# Clostridioides difficile tpi, Triosephosphate isomerase

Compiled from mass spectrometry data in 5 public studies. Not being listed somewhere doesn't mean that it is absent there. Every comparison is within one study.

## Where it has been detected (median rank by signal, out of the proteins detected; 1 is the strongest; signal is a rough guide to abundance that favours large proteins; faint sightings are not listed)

- cultured cells	no. 25 of 1600 (3 studies, 16 to 140)
- cultured cells (Clostridioides difficile with Agathobacter rectalis)	no. 93 of 1700 (1 study)
- spores	no. 530 of 1100 (1 study)

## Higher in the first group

- Clostridioides difficile 630 grown anaerobically in mGAM medium; co-culture with Agathobacter rectalis vs mono-culture: 1.9x (n=4)

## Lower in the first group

- spores of Clostridioides difficile 630 vs vegetative cells of Clostridioides difficile 630 grown in culture; spores vs vegetative cells: 4.8x (n=3)